# PHO84 Inorganic phosphate transporter PHO84, Saccharomyces cerevisiae

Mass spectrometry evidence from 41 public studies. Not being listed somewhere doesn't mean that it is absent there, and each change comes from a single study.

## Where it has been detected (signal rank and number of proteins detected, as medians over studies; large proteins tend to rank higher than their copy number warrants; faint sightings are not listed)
cultured cells	rank 940 of 3600 (31 studies, middle half 520 to 1500)

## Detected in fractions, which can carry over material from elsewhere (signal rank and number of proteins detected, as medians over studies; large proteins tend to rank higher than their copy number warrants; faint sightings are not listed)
cultured cells, ER membranes, Elo3 immunoisolation	rank 390 of 2100 (1 study)
cultured cells, ER membranes, Rtn1 immunoisolation	rank 400 of 1600 (1 study)
cultured cells, carbonate-washed membranes	rank 650 of 2900 (1 study)
cultured cells, chromatin	rank 1100 of 4600 (1 study)

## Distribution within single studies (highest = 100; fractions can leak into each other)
fractions of cultured cells: ER membranes, Rtn1 immunoisolation 100, carbonate-washed membranes 42, crude membranes 18, whole 8
fractions of cultured cells: 100 kDa filter retentate 100, 50 kDa filter retentate 26, 30 kDa filter retentate 12

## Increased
Hsf1 depletion with Msn2/Msn4 deletion vs control strain, at 37 °C for 30 min — Saccharomyces cerevisiae anchor-away strain cells — 2.5× (n=3)
Hsf1 depletion with Msn2/Msn4 deletion vs control strain, at 42 °C for 30 min — Saccharomyces cerevisiae anchor-away strain cells — 2.6× (n=3)
30 min recovery vs YPE growth, wild type — Saccharomyces cerevisiae cells — 3.8× (n=3)
2 h recovery vs YPE growth, wild type — Saccharomyces cerevisiae cells — 3.7× (n=3)

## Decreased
42 °C for 30 min then recovery at 25 °C vs 25 °C — soluble fraction of Saccharomyces cerevisiae cultures — 2.5× (n=3)
NatB catalytic subunit (naa20) knockout vs wild type, both in synthetic complete medium at 30 °C — BY4741 yeast cells — 3.9× (n=4)
ups1Δ vs wild type — Saccharomyces cerevisiae cells grown in synthetic complete glucose medium — 1.6× (n=4)
tryptophan-lacking vs tryptophan-containing medium, both in hydroxyurea — ymr1∆ inp53∆ mutant Saccharomyces cerevisiae cells — 1.6× (n=3)
ubc4 deletion vs wild type — exponentially growing Saccharomyces cerevisiae W303 cells in YEPD medium at 25 °C — 1.7× (n=3)
2 h glycerol at 37°C vs glucose, wild type — Saccharomyces cerevisiae BY4741 cells — 6.3× (n=4)
atg13 pho81 double deletion vs wild type, both under phosphate starvation — Saccharomyces cerevisiae W303-derived yeast cells — quantified only in WT phosphate-starved (n=3)
atg13 pho81 double deletion vs wild type, both under nitrogen starvation — Saccharomyces cerevisiae W303-derived yeast cells — quantified only in WT N-starved (n=3)
desiccated and rehydrated soluble fraction vs total lysate — clarified lysate of Saccharomyces cerevisiae BY4742 cells from log-phase culture — 3.8× (n=3)
oleate vs glucose as carbon source — whole cells of Saccharomyces cerevisiae strain BY4741 — quantified only in glucose (n=4)

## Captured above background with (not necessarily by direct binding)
eGFP-Atg8 pull-down (wild-type Ede1) vs untagged control — anti-GFP pull-downs from rapamycin-treated Saccharomyces cerevisiae cells — 3.5× (n=4)
TurboID-HA-Emc6 streptavidin pull-down vs TurboID-HA-Sbh1 control, both with ABOLISH — streptavidin pull-downs from Saccharomyces cerevisiae cells expressing TurboID-HA-tagged proteins with the ABOLISH auxin-inducible degron system for the endogenous biotin ligase, grown with biotin and auxin — 2.3× (n=3)
His-Hsc82 pull-down vs untagged strain pull-down — cobalt-affinity pull-downs from UV-irradiated Saccharomyces cerevisiae W303 cells — quantified only in His-Hsc82 WT (n=3)
His-Hsp90-Bpa pull-down vs untagged strain pull-down — cobalt-affinity pull-downs from UV-irradiated Saccharomyces cerevisiae W303 cells — quantified only in Hsp90-Bpa (n=3)

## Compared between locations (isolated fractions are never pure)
Elo3-isolated ER membranes vs whole cell lysate — Saccharomyces cerevisiae cells expressing Elo3 bait grown in SCD complete medium — 12× higher (n=3)
Rtn1-isolated ER membranes vs whole cell lysate — Saccharomyces cerevisiae cells expressing Rtn1 bait grown in SCD complete medium — 11× higher (n=3)

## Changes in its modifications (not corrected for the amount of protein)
S321 phosphorylation (P25297): rapamycin for 1 h vs untreated, in npr1 deletion cells — Saccharomyces cerevisiae cells grown in synthetic dextrose complete medium — 4× lower (n=3)
S321 phosphorylation (P25297): starvation vs exponential growth — Saccharomyces cerevisiae BY4741 cells — quantified only in Exponential (n=2)
S577 and/or S581 phosphorylation (P25297): starvation vs exponential growth — Saccharomyces cerevisiae BY4741 cells — quantified only in Exponential (n=2)
T317 phosphorylation (P25297): rapamycin for 1 h vs untreated, in npr1 deletion cells — Saccharomyces cerevisiae cells grown in synthetic dextrose complete medium — 4.3× lower (n=3)
T317 phosphorylation (P25297): starvation vs exponential growth — Saccharomyces cerevisiae BY4741 cells — quantified only in Exponential (n=2)